Zymomonas mobilis Imidazoleglycerol-phosphate dehydratase (hisB) [Q5NMD3]

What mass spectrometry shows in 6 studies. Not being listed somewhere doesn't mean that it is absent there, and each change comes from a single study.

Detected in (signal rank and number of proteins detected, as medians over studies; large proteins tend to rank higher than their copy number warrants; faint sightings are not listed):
- cultured cells; no. 840 of 1500 (6 studies, 660 to 1100)

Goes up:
- anaerobic minimal-medium cultures of Zymomonas mobilis ZM4 grown on glucose | ammonium-limited shift to N2 fixation (1 h) vs ammonium-replete control at 1 h | 1.5-fold (n=2)
- Zymomonas mobilis ZM4 cultures grown anaerobically | 50% hydrolysate vs minimal medium | 2-fold (n=3)
- Zymomonas mobilis ZM4 cultures grown anaerobically | 100% hydrolysate vs minimal medium | 2.5-fold (n=3)

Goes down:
- Zymomonas mobilis ZM4 cells grown in rich medium with glucose | aerobic vs anaerobic growth, rich medium, growth phase | 1.5-fold (n=3)